# Actin-associated protein FAM107A (Fam107a) in Rattus norvegicus

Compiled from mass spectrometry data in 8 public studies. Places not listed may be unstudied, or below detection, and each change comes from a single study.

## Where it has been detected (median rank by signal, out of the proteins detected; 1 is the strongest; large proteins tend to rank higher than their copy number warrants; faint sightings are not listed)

  nucleus accumbens: rank 2400 of 5900 (2 studies, 2300 to 2600)
  lateral septum: rank 2500 of 3800 (1 study)
  medial prefrontal cortex: rank 2900 of 4500 (1 study)
  hippocampus: rank 3800 of 6800 (4 studies, 2200 to 4900)
  frontal cortex: rank 3800 of 6700 (1 study)

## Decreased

  cerebral arteries of spontaneously hypertensive rats vs cerebral arteries of Wistar Kyoto rats | spontaneously hypertensive vs normotensive Wistar Kyoto rats at 30 weeks | 2.1-fold (n=4)